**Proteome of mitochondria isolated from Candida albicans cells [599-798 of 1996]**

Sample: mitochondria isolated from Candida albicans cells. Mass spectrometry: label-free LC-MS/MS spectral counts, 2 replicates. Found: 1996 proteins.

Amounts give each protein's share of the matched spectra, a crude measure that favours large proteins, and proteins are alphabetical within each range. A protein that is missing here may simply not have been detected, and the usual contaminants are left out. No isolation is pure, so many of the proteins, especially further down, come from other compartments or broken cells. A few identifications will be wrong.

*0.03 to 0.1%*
- ADE1, Phosphoribosylaminoimidazole-succinocarboxamide synthase
- ADE2, Phosphoribosylaminoimidazole carboxylase
- ATP14, F1F0 ATP synthase subunit h
- AYR1, Acylglycerone-phosphate reductase
- BUD7, Exomer complex subunit
- CAALFM_C101580WA, Large ribosomal subunit protein uL13m
- CAALFM_C102240WA, Importin-95
- CAALFM_C102970WA, Aminotransferase class V domain-containing protein
- CAALFM_C104030WA, Aspartate--tRNA ligase
- CAALFM_C104360CA, ATPase inhibitor, mitochondrial
- CAALFM_C104460CA, Uncharacterized protein
- CAALFM_C105210CA, Uncharacterized protein
- CAALFM_C106070WA, Mitochondrial 37S ribosomal protein MRPS12
- CAALFM_C107630WA, Monothiol glutaredoxin-5, mitochondrial
- CAALFM_C108110WA, TOG domain-containing protein
- CAALFM_C109620CA, ATP synthase assembly factor FMC1, mitochondrial
- CAALFM_C110730WA, Selenoprotein O
- CAALFM_C111670WA, Uncharacterized protein
- CAALFM_C111760CA, MICOS complex subunit
- CAALFM_C200590WA, Mmc1 C-terminal domain-containing protein
- CAALFM_C201690WA, Uncharacterized protein
- CAALFM_C203140CA, Carboxylic ester hydrolase
- CAALFM_C203210WA, ATP synthase subunit K, mitochondrial
- CAALFM_C204820WA, rRNA methyltransferase 1, mitochondrial
- CAALFM_C206920CA, Smr domain-containing protein
- CAALFM_C207680WA, Large ribosomal subunit protein uL5m
- CAALFM_C208900WA, Uncharacterized protein
- CAALFM_C210170CA, Autophagy-related protein 33
- CAALFM_C303340CA, NADH dehydrogenase [ubiquinone] iron-sulfur protein 5
- CAALFM_C303820CA, Uncharacterized protein
- CAALFM_C304970CA, RING-type E3 ubiquitin transferase
- CAALFM_C305360CA, Lon protease homolog 2, peroxisomal
- CAALFM_C306740WA, ATPase expression protein 2, mitochondrial
- CAALFM_C307170CA, Rab proteins geranylgeranyltransferase
- CAALFM_C404720WA, Methylenetetrahydrofolate dehydrogenase
- CAALFM_C405180CA, Nucleocytoplasmic transporter
- CAALFM_C405310WA, Uncharacterized protein
- CAALFM_C406210CA, RNA-binding GTPase
- CAALFM_C501490CA, ABC1 atypical kinase-like domain-containing protein
- CAALFM_C502210WA, Golgi to ER traffic protein 4
- CAALFM_C504470CA, RRM domain-containing protein
- CAALFM_C504900CA, Ribosome-interacting GTPase 2
- CAALFM_C505020CA, Dolichyl-diphosphooligosaccharide--protein glycotransferase
- CAALFM_C505140WA, 2-dehydropantoate 2-reductase
- CAALFM_C602190CA, Serine/threonine/tyrosine protein kinase
- CAALFM_C603130WA, Uncharacterized protein
- CAALFM_C603300CA, Vacuolar protein sorting-associated protein 45
- CAALFM_C604650WA, Vacuolar membrane protease
- CAALFM_C700350CA, Uncharacterized protein
- CAALFM_C701600WA, Membrane insertase
- CAALFM_C702480WA, Cytochrome c oxidase assembly protein COX20, mitochondrial
- CAALFM_C703880CA, Genetic interactor of prohibitin 7, mitochondrial
- CAALFM_CR00310CA, Uncharacterized protein
- CAALFM_CR01350CA, Uncharacterized protein
- CAALFM_CR03950WA, Ribosome-recycling factor, mitochondrial
- CAALFM_CR05150WA, Large ribosomal subunit protein mL53
- CAALFM_CR06070WA, Very-long-chain 3-oxoacyl-CoA reductase
- CAALFM_CR06620WA, DUF1776-domain-containing protein
- CAALFM_CR06820WA, Altered inheritance of mitochondria protein 19, mitochondrial
- CAALFM_CR07370WA, MICOS complex subunit MIC12
- CAALFM_CR08400CA, Small ribosomal subunit protein uS13m
- CAALFM_CR08610WA, Mitochondrial pyruvate carrier
- CAALFM_CR09110CA, NADH-cytochrome b5 reductase
- CBP4, Assembly factor CBP4
- CCC1, Ccc1p
- CDC28, Cyclin-dependent kinase 1
- CDC68, FACT complex subunit SPT16
- CMK2, calcium/calmodulin-dependent protein kinase
- COB, Cytochrome b
- COQ2, 4-hydroxybenzoate polyprenyltransferase, mitochondrial
- COQ7, 5-demethoxyubiquinone hydroxylase, mitochondrial
- COX11, Cox11p
- COX15, Cox15p
- CTP1, Mitochondrial thiamine pyrophosphate carrier 1
- DNF1, Phospholipid-transporting ATPase
- ECM4, Glutathione S-transferase omega-like 2
- EHD3, 3-hydroxyisobutyryl-CoA hydrolase
- EMF1, Uncharacterized protein
- EMP24, Emp24p
- ERG251, Erg251p
- ERG26, Sterol-4-alpha-carboxylate 3-dehydrogenase ERG26, decarboxylating
- ERG4, Delta(24(24(1)))-sterol reductase
- ERV25, Endoplasmic reticulum vesicle protein 25
- FAS1, Fatty acid synthase subunit beta
- FDH3, S-(hydroxymethyl)glutathione dehydrogenase
- FYV4, Small ribosomal subunit protein mS41
- GEA2, Arf family guanine nucleotide exchange factor
- GET3, ATPase GET3
- GNP2, Amino acid permease/ SLC12A domain-containing protein
- GPM1, Phosphoglycerate mutase
- GPM2, Phosphoglycerate mutase
- GVP36, Gvp36p
- HEM1, 5-aminolevulinate synthase, mitochondrial
- HGT10, Glucose-inactivated glycerol proton symporter
- HMX1, Hmx1p
- HXT5, Hxt5p
- IMG2, Large ribosomal subunit protein mL49
- LCB2, serine C-palmitoyltransferase
- LMO1, Lmo1p
- LYS21, homocitrate synthase
- MDL1, ATP-binding cassette permease
- MGM101, Mitochondrial genome maintenance protein MGM101
- MRH4, ATP-dependent RNA helicase MRH4, mitochondrial
- MRPL36, Mitochondrial 54S ribosomal protein YmL36
- MSU1, Msu1p
- MTG2, GTPase
- NAP1, Nucleosome assembly protein 1
- NCE102, Non-classical export protein 102
- NOP58, Nucleolar protein 58
- NSP1, Nucleoporin NSP1
- NUE2, Uncharacterized protein
- NUO3, Uncharacterized protein
- OBPA, Oxysterol-binding protein-like protein OBPa
- OSH2, Oxysterol-binding protein related protein
- PAM17, Presequence translocated-associated motor subunit PAM17, mitochondrial
- PAN6, Pantoate--beta-alanine ligase
- PET127, Pet127p
- PGA52, Probable circularly permuted 1,3-beta-glucanase PGA52
- PMT5, Dolichyl-phosphate-mannose--protein mannosyltransferase 5
- PRT1, Eukaryotic translation initiation factor 3 subunit B
- RHO3, GTP-binding protein RHO3
- RIM111, Protein kinase domain-containing protein
- RLI1, Translation initiation factor RLI1
- RNR21, Ribonucleotide-diphosphate reductase subunit
- RPL13, Large ribosomal subunit protein eL13
- RPL14, Large ribosomal subunit protein eL14
- RPL19A, Large ribosomal subunit protein eL19
- RPL23A, Large ribosomal subunit protein uL14
- RPL27A, Large ribosomal subunit protein eL27
- RPN7, Proteasome regulatory particle lid subunit
- RPS13, Small ribosomal subunit protein uS15
- RPS14B, Small ribosomal subunit protein uS11
- RPS19A, Small ribosomal subunit protein eS19
- RPS24, Small ribosomal subunit protein eS24
- RPS5, Small ribosomal subunit protein uS7
- RPS6A, Small ribosomal subunit protein eS6
- RPS9B, Small ribosomal subunit protein uS4
- RPT1, 26S proteasome regulatory subunit 7 homolog
- RPT5, 26S proteasome regulatory subunit 6A
- RVB1, RuvB-like helicase 1
- RVB2, RuvB-like helicase 2
- SCT1, Bifunctional glycerol-3-phosphate/glycerone-phosphate O-acyltransferase
- SDH7, Succinate dehydrogenase assembly factor 3, mitochondrial
- SDS24, Protein SDS23
- SEC1, Sec1p
- SEC4, Ras-related protein SEC4
- SEC7, Arf family guanine nucleotide exchange factor
- SEY1, Protein SEY1
- SIS1, Type II HSP40 co-chaperone
- SPS20, 2,4-dienoyl-CoA reductase [(3E)-enoyl-CoA-producing]
- SRP101, Signal recognition particle receptor subunit alpha homolog
- SSN6, Transcription regulator
- SSQ1, Hsp70 family ATPase
- SUP35, Eukaryotic peptide chain release factor GTP-binding subunit
- TCP1, T-complex protein 1 subunit alpha
- TIM9, Mitochondrial import inner membrane translocase subunit TIM9
- TIP120, Cullin-associated NEDD8-dissociated protein 1
- TPI1, Triosephosphate isomerase
- TSC13, very-long-chain enoyl-CoA reductase
- UBP6, Ubiquitin carboxyl-terminal hydrolase
- UGA2, Succinate-semialdehyde dehydrogenase
- YKT6, Synaptobrevin homolog YKT6
- YMC1, Mitochondrial thiamine pyrophosphate carrier 1
- YPK1, non-specific serine/threonine protein kinase
- YPP1, Cargo-transport protein YPP1

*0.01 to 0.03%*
- AMO2, Amine oxidase
- ARP3, Actin-related protein 3
- BCY1, cAMP-dependent protein kinase regulatory subunit
- CAALFM_C107690CA, Importin-alpha export receptor
- CAALFM_C200060CA, Alpha/beta hydrolase fold-3 domain-containing protein
- CAALFM_C202000WA, Vacuolar protein sorting-associated protein 74
- CAALFM_C207080CA, CBS domain-containing protein
- CAALFM_C302140CA, Mannan endo-1,6-alpha-mannosidase
- CAALFM_C305280CA, Elongation of fatty acids protein
- CAALFM_C306970WA, Signal recognition particle subunit SRP68
- CAALFM_C403400WA, NADH-ubiquinone oxidoreductase 9.5 kDa subunit
- CAALFM_C502740WA, Oxidoreductase
- CAALFM_C600560WA, Nucleoporin NDC1
- CAALFM_C603390WA, Mitochondrial thiamine pyrophosphate carrier 1
- CAALFM_C604450WA, Obg-like ATPase homolog
- CAALFM_C701350CA, Protein ATP11, mitochondrial
- CYT2, Holocytochrome c-type synthase
- DBP3, ATP-dependent RNA helicase DBP3
- HGT8, Hgt8p
- MRP17, Small ribosomal subunit protein bS6m
- MRP2, 37S ribosomal protein MRP2, mitochondrial
- MRS4, Mitochondrial thiamine pyrophosphate carrier 1
- NTE1, Lysophospholipase NTE1
- PHO85, Negative regulator of the PHO system
- PXA2, ATP-binding cassette long-chain fatty acid transporter
- QCR9, Cytochrome b-c1 complex subunit 9, mitochondrial
- RIA1, Ribosome assembly protein 1
- RPL32, Large ribosomal subunit protein eL32
- RPT6, 26S proteasome regulatory subunit 8 homolog
- RTS1, Serine/threonine-protein phosphatase 2A 56 kDa regulatory subunit
- SFC1, Mitochondrial thiamine pyrophosphate carrier 1
- SIL1, Nucleotide exchange factor SIL1
- TAL1, Transaldolase
- TIM10, Mitochondrial import inner membrane translocase subunit
- YHB1, Flavohemoprotein